**Proteins co-purifying with V5-tagged RTCB from interferon-treated human A549 cells**

A549 cells expressing doxycycline-induced V5-tagged RTCB or V5-tagged eGFP as a control were treated with 500 U/mL interferon alpha for 16 hours. Tagged proteins were then immunoprecipitated with anti-V5 agarose. RTCB is the catalytic RNA ligase of the tRNA-splicing ligase complex, which also splices XBP1 mRNA during the unfolded protein response.

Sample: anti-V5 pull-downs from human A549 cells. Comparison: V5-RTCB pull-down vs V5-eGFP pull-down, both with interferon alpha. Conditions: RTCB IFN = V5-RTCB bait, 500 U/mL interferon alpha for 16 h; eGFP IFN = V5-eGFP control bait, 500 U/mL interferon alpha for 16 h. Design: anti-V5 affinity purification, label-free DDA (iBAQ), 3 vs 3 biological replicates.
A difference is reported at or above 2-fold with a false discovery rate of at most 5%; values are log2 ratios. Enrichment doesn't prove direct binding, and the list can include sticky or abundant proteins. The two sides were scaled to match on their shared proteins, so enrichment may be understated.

Of 2082 proteins tested, 7 were enriched.

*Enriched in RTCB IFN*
gene	protein_name	log2_ratio	consistent_replicates
RTCB	RNA-splicing ligase RtcB homolog	+5.3	3/3
CCT8	T-complex protein 1 subunit theta	+4.5	3/3
CCT5	T-complex protein 1 subunit epsilon	+4.3	3/3
CCT6A	T-complex protein 1 subunit zeta	+4.3	3/3
CCT4	T-complex protein 1 subunit delta	+4.1	3/3
CCT2	T-complex protein 1 subunit beta	+3.9	3/3
TCP1	T-complex protein 1 subunit alpha	+2.8	3/3

Apart from the bait itself, the enriched proteins are all subunits of the CCT (TRiC) chaperonin. This chaperonin often binds newly made, overexpressed proteins while they fold, so the association may reflect folding of the tagged bait rather than a stable functional complex. The other tRNA ligase complex subunits are not among the enriched proteins in this comparison.